Gallus gallus UBE2Q1 (Ubiquitin conjugating enzyme E2 Q1)

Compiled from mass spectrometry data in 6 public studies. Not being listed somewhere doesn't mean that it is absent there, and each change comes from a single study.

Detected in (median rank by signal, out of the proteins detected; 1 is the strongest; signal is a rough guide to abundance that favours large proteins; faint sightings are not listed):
* midbrain — #1500 of 5800 (1 study)
* bursa of Fabricius (Gallus gallus with Reticuloendotheliosis virus) — #2100 of 5600 (1 study)
* DT40 cells — #2600 of 5100 (2 studies, 2300 to 3000)
* brain — #4200 of 6300 (1 study)

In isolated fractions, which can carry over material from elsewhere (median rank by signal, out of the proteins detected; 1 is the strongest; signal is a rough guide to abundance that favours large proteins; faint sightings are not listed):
* DT40 cells, chromatin — #1600 of 5700 (1 study)

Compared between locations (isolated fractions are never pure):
* Gallus gallus embryo cells; migrasomes (collagen) vs cell body: 1.6x lower (n=3)
* Gallus gallus embryo cells; migrasomes (trypsin) vs cell body: 1.7x lower (n=2)